Title: OJ1191_A10.104, Os08g0524400 protein, Oryza sativa

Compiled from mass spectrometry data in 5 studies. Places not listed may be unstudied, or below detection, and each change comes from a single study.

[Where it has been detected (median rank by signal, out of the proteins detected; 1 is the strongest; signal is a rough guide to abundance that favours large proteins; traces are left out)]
• seedling	rank 1300 of 4200 (1 study)
• leaf	rank 3800 of 7800 (3 studies, 940 to 4500)

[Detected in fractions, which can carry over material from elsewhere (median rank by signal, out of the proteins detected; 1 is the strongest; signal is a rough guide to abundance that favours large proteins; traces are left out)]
• leaf sheath, plasma membrane	rank 85 of 1900 (1 study)
• leaf, plasma membrane	rank 130 of 2000 (1 study)
• etiolated seedling, plasma membrane	rank 120 of 1500 (1 study)

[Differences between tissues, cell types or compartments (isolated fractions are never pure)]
• Oryza sativa; seed vs leaf: 26-fold lower (n=3)